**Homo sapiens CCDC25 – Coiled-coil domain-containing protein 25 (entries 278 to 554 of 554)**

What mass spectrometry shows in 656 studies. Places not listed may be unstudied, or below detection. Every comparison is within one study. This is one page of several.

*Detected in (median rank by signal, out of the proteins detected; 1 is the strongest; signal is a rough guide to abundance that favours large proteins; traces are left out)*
• HT-29 cells; rank 3600 of 8300 (4 studies, 2000 to 4500)
• VL-17A cells; rank 3100 of 6100 (1 study)
• MDA-MB-231 cells; rank 3000 of 5900 (17 studies, middle half 2400 to 3600)
• bronchial epithelial cells (Homo sapiens with Severe acute respiratory syndrome coronavirus 2); rank 2900 of 5400 (1 study)
• SK-N-BE(2) cells (Homo sapiens with Human alphaherpesvirus 3); rank 2900 of 5600 (1 study)
• OKF6/TERT1 cells; rank 2500 of 4100 (1 study)
• MCF-7 cells; rank 3300 of 7000 (14 studies, middle half 2900 to 3900)
• BJ-5ta cells; rank 3200 of 6400 (1 study)
• bladder cancer cell lines; rank 2800 of 4900 (1 study)
• Kasumi-1 cells; rank 2700 of 4500 (3 studies, 2500 to 3200)
• MFM223 and MDA-MB-231 cells; rank 3300 of 6900 (1 study)
• synovial fibroblasts; rank 3100 of 6000 (1 study)
• BT-474 cells; rank 3100 of 6100 (3 studies, 2100 to 4100)
• microglia; rank 3400 of 7200 (1 study)
• CHME3 cells; rank 2500 of 3800 (1 study)
• liver spheroids; rank 3100 of 5900 (1 study)
• PC-3 cells; rank 3500 of 7500 (5 studies, 3000 to 4100)
• neurons; rank 3000 of 5800 (1 study)
• HMEC-1 cells; rank 2300 of 3300 (1 study)
• tumor; rank 3200 of 6200 (1 study)
• CD4+CCR6+ T cells; rank 2800 of 5000 (1 study)
• P12-ICHIKAWA cells; rank 2300 of 3300 (1 study)
• brain microvascular endothelial cells; rank 3300 of 6500 (2 studies, 3100 to 3400)
• HFF-1 cells; rank 3000 of 5400 (3 studies, 2700 to 3700)
• AML cells; rank 3100 of 5700 (3 studies, 1500 to 3500)
• A549-hACE2 cells; rank 3300 of 6700 (1 study)
• iPSC-derived neural cells; rank 3700 of 8300 (1 study)
• keratinocytes; rank 2600 of 4200 (3 studies, 2000 to 2800)
• A549-ACE2 cells (Homo sapiens with Severe acute respiratory syndrome-related coronavirus); rank 3100 of 5700 (1 study)
• coronary artery smooth muscle cells; rank 2600 of 4000 (1 study)
• HFFF-TERT fibroblasts (Homo sapiens with Human betaherpesvirus 5); rank 3400 of 7000 (2 studies, 2900 to 4000)
• N/TERT keratinocytes; rank 2800 of 4700 (1 study)
• K029A cells; rank 3300 of 6300 (1 study)
• NIH:OVCAR-3 cells; rank 2900 of 4900 (1 study)
• head and neck squamous cell carcinoma tumor; rank 4000 of 9200 (1 study)
• prefrontal cortex; rank 3800 of 8500 (1 study)
• CCRF-CEM cells; rank 2500 of 3600 (1 study)
• NLF cells; rank 2500 of 3600 (1 study)
• trophectoderm-like cells; rank 3900 of 8600 (1 study)
• jejunal mucosa; rank 3300 of 6400 (1 study)
• MCF7 and T47D cells; rank 3600 of 7400 (1 study)
• PSN1 cells; rank 3900 of 8900 (1 study)
• bronchial epithelial cells (Homo sapiens with Severe acute respiratory syndrome-related coronavirus); rank 3100 of 5400 (1 study)
• OVCAR-8 cells; rank 3300 of 6300 (2 studies, 3200 to 3500)
• perirhinal cortex; rank 2900 of 4900 (1 study)
• umbilical vein endothelial cells; rank 3200 of 5900 (3 studies, 1000 to 3600)
• T-REx-293 cells; rank 3500 of 7100 (2 studies, 3100 to 4000)
• vertebra bone marrow; rank 3100 of 5400 (1 study)
• BE(2)-C cells; rank 3100 of 5400 (2 studies, 1300 to 5000)
• Capan-2 cells; rank 3000 of 4900 (1 study)
• gastric cancer cell lines; rank 3700 of 7500 (1 study)
• exocrine pancreas parenchyma; rank 3200 of 5900 (1 study)
• iPSC-derived cardiomyocyte differentiation culture; rank 2800 of 4400 (1 study)
• embryoid bodies; rank 3600 of 7200 (1 study)
• UT-7 cells; rank 3300 of 5900 (1 study)
• K562 cells; rank 3400 of 6500 (18 studies, middle half 2500 to 3500)
• LPS141 cells; rank 3500 of 6600 (1 study)
• jejunal enteroids; rank 3500 of 6700 (1 study)
• HFFF2 cells (Homo sapiens with Human betaherpesvirus 5); rank 3500 of 6800 (1 study)
• OCI-AML2 cells; rank 3100 of 5200 (2 studies, 2700 to 3500)
• Burkitt lymphoma tumor; rank 3000 of 4900 (1 study)
• vertebra; rank 3300 of 5700 (1 study)
• left ventricle; rank 3400 of 6100 (2 studies, 3300 to 3400)
• NCI-H1568 cells; rank 3700 of 7200 (1 study)
• 143B cells; rank 2900 of 4500 (1 study)
• CD34+ hematopoietic stem/progenitor cells; rank 3600 of 7000 (1 study)
• GP2d cells; rank 3400 of 6200 (1 study)
• cerebral cortex; rank 3300 of 5600 (3 studies, 1900 to 3300)
• pelvis; rank 3200 of 5400 (1 study)
• breast tumor; rank 3600 of 6700 (1 study)
• JJN-3 cells; rank 4000 of 8400 (1 study)
• intestinal organoid monolayers (Homo sapiens with microbial community); rank 3500 of 6300 (1 study)
• HL-60 cells; rank 3400 of 5800 (2 studies, 3100 to 3600)
• hippocampus; rank 3000 of 4700 (2 studies, 2400 to 3600)
• A549-ACE2 cells (Homo sapiens with Severe acute respiratory syndrome coronavirus 2); rank 3400 of 5700 (3 studies, 2400 to 3500)
• LX-2 cells; rank 3800 of 7300 (2 studies, 3100 to 4500)
• UM-UC-3 cells; rank 3200 of 5200 (1 study)
• testis; rank 3400 of 5700 (1 study)
• WM239A cells; rank 3800 of 7200 (1 study)
• astrocytes (Homo sapiens with Severe acute respiratory syndrome coronavirus 2); rank 3400 of 5600 (1 study)
• H460 cells; rank 3700 of 6500 (1 study)
• H441 cells; rank 4000 of 7700 (2 studies, 3900 to 4200)
• mammary xenograft tumor (Homo sapiens with Mus musculus); rank 4100 of 8100 (1 study)
• MCF10A cells; rank 4000 of 7400 (3 studies, 3000 to 4000)
• iPSC-derived astrocytes; rank 3800 of 6900 (3 studies, 2300 to 4700)
• Mono-Mac-6 cells; rank 3600 of 6000 (1 study)
• neural stem cells; rank 4200 of 8400 (2 studies, 4100 to 4300)
• SNU-423 cells; rank 3700 of 6600 (1 study)
• soleus muscle; rank 3500 of 5800 (1 study)
• SKM-1 cells; rank 3600 of 6000 (1 study)
• ovarian clear cell carcinoma cells; rank 3600 of 6100 (1 study)
• monocyte-derived macrophages; rank 3500 of 5700 (2 studies, 3000 to 4000)
• cancer-associated fibroblasts; rank 3800 of 6700 (2 studies, 2700 to 4900)
• RPMI-8226 cells; rank 3700 of 6200 (2 studies, 2300 to 5000)
• A-498 cells; rank 4000 of 7400 (1 study)
• pancreatic cancer cells; rank 3900 of 7000 (2 studies, 2900 to 4900)
• TIG-3 cells; rank 3800 of 6700 (1 study)
• Hep3B2.1-7 cells; rank 3800 of 6600 (1 study)
• SK-MEL-28 cells; rank 4900 of 11000 (1 study)
• iPSC-derived midbrain progenitor cells; rank 3800 of 6700 (1 study)
• oral squamous cell carcinoma; rank 3200 of 4600 (1 study)
• patient-derived tumoroids; rank 3800 of 6600 (1 study)
• astrocytes (Homo sapiens with Human immunodeficiency virus 1 with Severe acute respiratory syndrome coronavirus 2); rank 3500 of 5600 (1 study)
• iPSC-derived cardiac cells; rank 3900 of 6800 (1 study)
• pancreatic neuroendocrine neoplasm; rank 3900 of 7000 (1 study)
• Flp-In T-REx 293 cells; rank 4300 of 8300 (1 study)
• SCaBER cells; rank 3500 of 5400 (1 study)
• iPSC-derived retinal pigment epithelium; rank 4100 of 7600 (1 study)
• fibroblasts; rank 4000 of 7000 (4 studies, 3200 to 5300)
• bone marrow mesenchymal stromal cells; rank 3600 of 5800 (1 study)
• granulosa cells; rank 3600 of 5700 (1 study)
• pluripotent stem cells; rank 3600 of 5600 (1 study)
• HPAF-II cells; rank 3400 of 4900 (1 study)
• IGROV1 cells; rank 3500 of 5200 (1 study)
• iPSC-derived cardiomyocytes; rank 5000 of 11000 (1 study)
• MD55A3 cells; rank 4200 of 7700 (1 study)
• NB4 cells; rank 3700 of 6000 (1 study)
• anterior lens capsule; rank 3600 of 5500 (1 study)
• synovial membrane; rank 4000 of 7000 (1 study)
• colon goblet cells; rank 4000 of 6800 (1 study)
• valve interstitial cells; rank 4200 of 7600 (1 study)
• ML-2 cells; rank 3700 of 5800 (1 study)
• HFF-1 cells (Homo sapiens with Human betaherpesvirus 5); rank 3500 of 5100 (1 study)
• KG-1a cells; rank 3800 of 6000 (1 study)
• iPSC-derived midbrain dopaminergic neurons; rank 4000 of 6800 (2 studies, 3900 to 4100)
• iPSC-derived neurons; rank 4100 of 6900 (5 studies, 2100 to 5400)
• tonsil; rank 3500 of 5000 (1 study)
• SW1463 cells; rank 4600 of 8600 (1 study)
• JHOC-5 cells; rank 3500 of 5100 (1 study)
• NCI-H929 cells; rank 4600 of 8500 (1 study)
• GSC456 glioblastoma stem cells; rank 4100 of 7000 (1 study)
• right atrium; rank 3600 of 5200 (1 study)
• astrocytes; rank 3700 of 5600 (1 study)
• retinal pigment epithelium; rank 4200 of 7100 (1 study)
• OCI-AML5 cells; rank 3800 of 5900 (1 study)
• NCI-H660 cells; rank 4900 of 9500 (1 study)
• JeKo-1 cells; rank 3800 of 5500 (1 study)
• iPSC-derived macrophages; rank 4800 of 9100 (1 study)
• PLB-985 cells; rank 3900 of 5900 (1 study)
• CA1 region of hippocampus; rank 3700 of 5300 (1 study)
• low-grade serous ovarian carcinoma cell lines; rank 3800 of 5500 (1 study)
• organotypic epidermis; rank 4200 of 6700 (1 study)
• induced neurons; rank 4600 of 7600 (3 studies, 4000 to 5300)
• fibroblasts (Homo sapiens with human cytomegalovirus); rank 4300 of 6600 (1 study)
• RCC4 cells; rank 4200 of 6300 (1 study)
• prostate cancer organoids; rank 4400 of 7100 (1 study)
• exocrine pancreas; rank 4300 of 6700 (1 study)
• KCNR cells; rank 4900 of 8700 (1 study)
• cultured breast cell line; rank 4400 of 6900 (1 study)
• thoracic aorta; rank 4400 of 6800 (1 study)
• myocardium; rank 4100 of 6000 (1 study)
• hepatic stellate cells; rank 4300 of 6400 (1 study)
• choroid plexus organoids; rank 4300 of 6300 (1 study)
• Mast97 cells; rank 5000 of 8700 (1 study)
• MAST109 cells; rank 5000 of 8700 (1 study)
• PANC-1 cells; rank 4700 of 7600 (2 studies, 4500 to 4900)
• EA.hy926 cells; rank 4800 of 7900 (2 studies, 3600 to 6000)
• Huh7 cells (Homo sapiens with Severe acute respiratory syndrome coronavirus 2); rank 4700 of 7600 (1 study)
• white matter; rank 4500 of 6900 (1 study)
• 293T cells; rank 4800 of 7600 (1 study)
• 293T cells (Homo sapiens with Severe acute respiratory syndrome coronavirus 2); rank 4900 of 7600 (1 study)
• kidney tubulointerstitium; rank 4700 of 6800 (1 study)
• COR-L24 cells; rank 5700 of 8500 (1 study)

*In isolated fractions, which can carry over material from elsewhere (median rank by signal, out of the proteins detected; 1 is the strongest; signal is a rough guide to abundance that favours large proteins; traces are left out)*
• HBEC34-KT cells, culture medium; rank 380 of 5000 (1 study)
• LS1034 cells, culture medium; rank 580 of 5700 (1 study)
• SW480 cells, culture medium; rank 690 of 5100 (1 study)
• IMR-90 cells, soluble fraction; rank 1400 of 7100 (1 study)
• fibroblasts, cytosol; rank 1600 of 6100 (1 study)
• fibroblasts, cytosol (Homo sapiens with Murine respirovirus); rank 1700 of 5900 (1 study)

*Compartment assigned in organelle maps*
• cytosol (UniProt gives cell membrane and endomembrane system); NCI-H2009 cells, SGBS adipocytes, SGBS preadipocytes, A549 cells

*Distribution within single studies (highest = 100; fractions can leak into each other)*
• haematopoietic and lymphoid cancer cell lines 100, autonomic ganglia cancer cell lines 64, stomach cancer cell lines 49, soft tissue cancer cell lines 42, down to biliary tract cancer cell lines 22
• BT-549 cells 100, MCF7 cells 73, HCC1187 cells 64, LCC2 cells 54, down to HCC70 cells 35
• BT-549 cells 100, HCC1937 cells 51, SUM185PE cells 50, MDA-MB-468 cells 44, down to MDA-MB-453 cells 27
• foreskin fibroblasts 100, induced pluripotent stem cells 52, embryoid bodies 37
• RKO cells 100, induced pluripotent stem cells 56, HT-29 cells 38
• MOLM-13 cells 100, SIG-M5 cells 90, U-937 cells 83, MM1 cells 81, down to THP-1 cells 13
• RPMI-7951 cells 100, A375 cells 76, SH-4 cells 56, SK-MEL-3 cells 48, down to SK-MEL-1 cells 31
• SK-N-AS cells 100, Jurkat cells 84, HEK293T cells 53, CAL-33 cells 26
• PLC/PRF/5 cells 100, HLE cells 96, Huh7 cells 92, HuH-6 cells 91, down to SNU-387 cells 24
• A431 cells 100, SK-MEL-2 cells 40, NCI-H2030 cells 34, Jurkat cells 34, down to MCF7 cells 14
• AsPC-1 cells 100, MIA PaCa-2 cells 75, SW1990 cells 59, HPAC cells 21, down to Panc 10.05 cells 16
• PLC/PRF/5 cells 100, HLE cells 96, Huh7 cells 92, Huh-6 cells 91, down to SNU-387 cells 23
• MOLM-16 cells 100, K562 cells 49, NOMO-1 cells 41
• fractions of HEK293T cells: whole 100, microsomes 65, SEC61b-positive ER membrane vesicles 46

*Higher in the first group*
• human 143B osteosarcoma cells; ZDHHC9 knockdown vs control shRNA: 1.9x (n=3)
• human 22Rv1 prostate cancer cells vs human RWPE-1 benign prostate epithelial cells; 22Rv1 prostate cancer cells vs benign RWPE-1 cells, both in MEM: 1.8x (n=3)
• human A1847 ovarian cancer cells; thalidomide-degrader-resistant vs parental: 2.1x (n=4)
• primary human brain astrocytes cultured from healthy cortical tissue; SARS-CoV-2 infection vs mock: 1.3x (n=3)
• primary B cells isolated from human peripheral blood and cultured; EBV infection (4 days) vs uninfected: 1.5x (n=3)
• primary B cells isolated from human peripheral blood and cultured; EBV infection (7 days) vs uninfected: 1.6x (n=3)
• primary B cells isolated from human peripheral blood and cultured; EBV infection (14 days) vs uninfected: 1.7x (n=3)
• primary B cells isolated from human peripheral blood and cultured; EBV infection (28 days) vs uninfected: 1.5x (n=3)
• human Calu-3 cells; SARS-CoV-2 infection (24 h) vs mock: 1.7x (n=3)
• human Hep3B hepatoma cells with endogenous PNPLA3 (HiBiT-tagged); PNPLA3-I148M vs wild-type PNPLA3, both treated with oleic acid for 16 h: 1.3x (n=8)
• human HL-60 acute myeloid leukemia cells; venetoclax-azacitidine resistant subline vs parental: 1.7x (n=4)
• H9 human embryonic stem cells differentiating into induced neurons by NGN2 induction; day 2 vs day 0 of neuronal differentiation: 1.4x (n=2)
• H9 human embryonic stem cells differentiating into induced neurons by NGN2 induction; day 10 vs day 0 of neuronal differentiation: 1.4x (n=2)
• human NGN3-inducible iPSC-derived neurons (NGN3m line) differentiated in culture; day 3 vs day 0 of doxycycline-induced NGN3 differentiation: 2x (n=3)
• human K562 chronic myeloid leukemia cells and their imatinib-resistant derivative ImR; imatinib-resistant ImR vs parental K562, both drug-free: 1.3x (n=4)
• human LNCaP prostate cancer cells vs human RWPE-1 benign prostate epithelial cells; LNCaP prostate cancer cells vs benign RWPE-1 cells, both in MEM: 1.7x (n=3)
• human MDA-MB-231 triple-negative breast cancer cells; radioresistant vs parental (radiosensitive): 2.8x (n=3)
• human RD embryonal rhabdomyosarcoma cells; STAU1 knockdown vs control: 1.8x (n=3)
• human induced pluripotent stem cell-derived retinal pigment epithelium monolayers; 48 h after enzymatic dissociation vs undissociated monolayer: 1.6x (n=3)
• human RPE1 cells arrested in G1 with palbociclib; palbociclib alone (enlarged) vs palbociclib plus Torin1 for 6 days: 1.5x (n=3)
• human RPE1 cells arrested in G1 with palbociclib; enlarged cells vs contact-inhibited cells, both in palbociclib for 6 days: 1.5x (n=3)
• human naive pluripotent stem cells differentiated in 2D culture toward trophectoderm; 2% DMSO vs N2B27 medium without DMSO: 1.5x

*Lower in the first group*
• human ASC/TERT1 adipose-derived mesenchymal stem cells carrying an empty vector; osteogenic induction for 14 days vs growth medium (day 0), mock control cells: 1.9x (n=3)
• human clear cell renal cell carcinoma (ccRCC) cell line cells; STBD1 siRNA knockdown vs control siRNA: 1.6x (n=3)
• 10-week cortical organoids differentiated from human induced pluripotent stem cells vs human induced pluripotent stem cells (UCLiOO017-A-1 line); cortical organoids (IDMA medium) vs undifferentiated iPSCs: 5.5x (n=3)
• embryoid bodies differentiated from human hi12 iPSCs vs human hi12 induced pluripotent stem cells; embryoid bodies vs iPSCs: 1.4x (n=3)
• microdissected parenchymal regions of pancreas from pancreatic ductal adenocarcinoma patients; neoplastic parenchyma vs histologically healthy acinar parenchyma: 1.9x (n=9)
• human HCT116 colorectal carcinoma cells; auranofin vs untreated control: 4.1x (n=3)
• human HFF-1 foreskin fibroblasts; HCMV infection (72 h) vs mock, in wild-type cells: 1.8x (n=4)
• human HFF-1 foreskin fibroblasts; HCMV infection (72 h) vs mock, in ZAP knockout cells: 1.8x (n=4)
• human HFFF-TERT fibroblasts; MG132 (from 2 h after infection) vs no MG132, in vaccinia virus infection at 12 h: 1.4x (n=3)
• human Hs578T breast cancer cells; CD44 siRNA knockdown vs control: 1.8x (n=3)
• human imBMEP-A immortalized bone marrow erythroid progenitor cells; day 7 vs day 0 of differentiation: 3.4x (n=8)
• human hiPSC-derived Ngn2-induced neurons vs human hiPSCs; Ngn2-induced neurons (18 days) vs hiPSCs: 2.9x (n=2)
• H9 human embryonic stem cells differentiating into induced neurons by NGN2 induction; day 6 vs day 0 of neuronal differentiation: 1.4x (n=2)
• H9 human embryonic stem cells differentiating into induced neurons by NGN2 induction; day 12 vs day 0 of neuronal differentiation: 1.3x (n=2)
• human iPSC-derived cells carrying doxycycline-inducible NGN2, cultured feeder-free; day 7 of neuronal induction vs undifferentiated iPSCs: 2.2x (n=3)
• human iPSC-derived cells carrying doxycycline-inducible NGN2, cultured feeder-free; day 14 of neuronal induction vs undifferentiated iPSCs: 2.4x (n=3)
• human KOLF2.1J iPSCs differentiated into neurons in culture; day 7 of neuronal differentiation vs undifferentiated iPSCs: 2.3x (n=5)
• human KOLF2.1J iPSCs differentiated into neurons in culture; day 10 of neuronal differentiation vs undifferentiated iPSCs: 2.5x (n=5)
• human KOLF2.1J iPSCs differentiated into neurons in culture; day 14 of neuronal differentiation vs undifferentiated iPSCs: 2.6x (n=5)
• human KOLF2.1J iPSCs differentiated into neurons in culture; day 21 of neuronal differentiation vs undifferentiated iPSCs: 3.2x (n=5)
• human KOLF2.1J iPSCs differentiated into neurons in culture; day 28 of neuronal differentiation vs undifferentiated iPSCs: 3.1x (n=5)
• human NGN3-inducible iPSC-derived neurons (NGN3m line) differentiated in culture; day 5 vs day 3 of doxycycline-induced NGN3 differentiation: 3.2x (n=3)
• human Ff-I01 iPSCs differentiated into hepatocyte-like cells in 2D culture; day 4 of differentiation vs day 0 iPSCs: 2.2x (n=2)
• human Ff-I01 iPSCs differentiated into hepatocyte-like cells in 2D culture; day 7 of differentiation vs day 0 iPSCs: 3.9x (n=3)
• human Ff-I01 iPSCs differentiated into hepatocyte-like cells in 2D culture; day 9 of differentiation vs day 0 iPSCs: 2.5x (n=3)
• human Ff-I01 iPSCs differentiated into hepatocyte-like cells in 2D culture; day 11 of differentiation vs day 0 iPSCs: 2.7x (n=3); this study has 3 more such comparisons
• human JMSU1 bladder cancer cells; erdafitinib-resistant vs parental: 1.6x (n=3)
• formalin-fixed paraffin-embedded liver tissue from patients with hepatocellular carcinoma; lymphocyte-rich hepatocellular carcinoma vs adjacent normal tissue: 1.5x (n=13)
• immune cell-depleted cell pellets (tumor, hepatocyte and stromal cells) from liver tissue of patients with hepatocellular carcinoma; hepatocellular carcinoma tumor vs adjacent non-tumorous liver: 1.8x (n=29)
• human MiaPaCa-2 pancreatic cancer cells; FT709 (10 µM, 24 h) vs DMSO: 1.5x (n=6)
• primary human myotubes differentiated in culture from skeletal muscle myoblasts in serum-free medium; day 10 vs day 1 of differentiation, without IGF1: 2x (n=4)
• primary human myotubes differentiated in culture from skeletal muscle myoblasts in serum-free medium; day 10 vs day 1 of differentiation, with IGF1: 2x (n=4)
• human PaTu-8902 pancreatic cancer cells; 500 nM brequinar (7 days) vs DMSO: 1.5x (n=3)
• human RC-K8 lymphoma cell clones; ZNF217 knockout vs wild type: 1.7x (n=4)
• human ReNcell neural stem cells differentiated into neurons; day 8 vs day 0 of neuronal induction, 2D culture: 1.3x (n=2)
• human ReNcell neural stem cells differentiated into neurons; day 18 vs day 0 of neuronal induction, 2D culture: 1.3x (n=2)
• human ReNcell neural stem cells differentiated into neurons; day 3 vs day 0 of neuronal induction, 3D culture: 1.3x (n=2)
• human ReNcell neural stem cells differentiated into neurons; day 8 vs day 0 of neuronal induction, 3D culture: 1.6x (n=2)
• human ReNcell neural stem cells differentiated into neurons; day 18 vs day 0 of neuronal induction, 3D culture: 1.5x (n=2)
• human SH-SY5Y neuroblastoma cells; retinoic acid (7 days) vs vehicle: quantified only in vehicle 7 d (n=3)
• human SH-SY5Y neuroblastoma cells; differentiated vs undifferentiated, wild type: 1.6x (n=3)
• human SH-SY5Y neuroblastoma cells; FT671 vs DMSO, undifferentiated: 1.6x (n=3)
• human SH-SY5Y neuroblastoma cells; retinoic acid in 10% FBS for 6 days vs undifferentiated: 2x (n=3)
• human SH-SY5Y neuroblastoma cells; retinoic acid in 3% FBS for 6 days vs undifferentiated: 1.5x (n=3)
• human SKOV3-IP1 ovarian cancer cells; 500 nM decitabine vs untreated: 1.6x (n=3)
• human SUM159 breast cancer cells; MZ1-resistant vs parental: 1.6x (n=4)

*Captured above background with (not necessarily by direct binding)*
• streptavidin pull-downs of biotinylated proteins from human HEK293 Flp-In T-REx cells carrying BirA*-FLAG-HDLBP; BirA*-FLAG-HDLBP induced (doxycycline) vs uninduced, both with biotin: quantified only in HDLBP BioID (n=2)
• streptavidin pull-downs from human HEK293T (Flp-In T-REx 293) cells with tetracycline-induced expression of the biotin ligase BirA*, grown with biotin; PSMA4-BirA* pull-down vs BirA* alone: 2.5x (n=4)
• anti-HA pull-downs from human SH-SY5Y neuroblastoma cell lysates; HA-Ub-PA probe pull-down vs no-probe control: 2.2x (n=2)

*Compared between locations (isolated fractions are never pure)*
• Homo sapiens CD4+ T cells; nucleus vs cytosol, resting cells: 3.1x lower (n=3)
• Homo sapiens CD4+ T cells; membrane/organelle fraction vs cytosol, resting cells: 2.4x lower (n=3)
• cortical brain tissue of healthy adult humans; isolated cerebral vessels vs bulk cortical tissue: 15x lower (n=4)
• Homo sapiens; fibroblasts vs iPSCs: 1.9x higher (n=3)
• Homo sapiens; immortalized HCMEC/D3 cells vs primary HBMVEC: 1.7x lower (n=3)
• Homo sapiens; HCT116 vs HCT15 cells, both with BSA vehicle: 1.8x higher (n=6)
• Homo sapiens HEK293F cells; nuclear fraction vs cytoplasmic fraction: 2x lower (n=4)
• human HEK293T cells expressing cleavable epitope-tagged SEC61b; microsomes vs cell lysate: 1.6x lower (n=3)
• Homo sapiens; HLE cells vs PH5CH hepatocytes: 1.7x higher (n=3)
• Homo sapiens; HT-29 cells vs iPSCs: 1.5x lower (n=3)
• human neural stem cells; nucleus vs cytosol: 1.7x lower (n=4)
• Homo sapiens; hSYN1::dTomato+ neurons vs SOX2::EGFP+ progenitors at day 40: 1.7x lower (n=3)
• Homo sapiens; hSYN1::dTomato+ neurons vs SOX2::EGFP+ progenitors at day 60: 1.4x lower (n=3)
• Homo sapiens; hSYN1::dTomato+ neurons vs SOX2::EGFP+ progenitors at day 90: 1.4x lower (n=3)
• Homo sapiens; RKO cells vs iPSCs: 1.8x higher (n=3)

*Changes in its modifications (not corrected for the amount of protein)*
• K148 acetylation (Q86WR0): human HAP1 cells; HDAC3 knockout with catalytically inactive HDAC3 vs wild type: 1.5x lower (n=3)
• S204 phosphorylation (Q86WR0): washed blood platelets from healthy adult volunteers; CRP-XL (10 µg/ml, 5 min) vs resting: 1.6x lower (n=5)
• S204 phosphorylation (Q86WR0): human foreskin fibroblast HFF-1 cells; monkeypox virus infection (12 h) vs mock: 1.6x lower (n=5)
• S204 phosphorylation (Q86WR0): human retinal pigment epithelial cells; USP7 inhibitor (4 h) vs untreated: 1.4x lower (n=2)
• S204 phosphorylation (Q86WR0): human retinal pigment epithelial cells; okadaic acid vs untreated: 1.5x lower (n=3)
• S204 phosphorylation (Q86WR0): human RPE1 epithelial cells; DYRK1B-SFB overexpression (doxycycline, 36 h) vs DYRK1B control line: 1.3x lower (n=2)
• Y92 phosphorylation (Q86WR0): human SU-DHL-4 cells; additional 10% serum (10 min) vs untreated: 6.9x lower (n=4)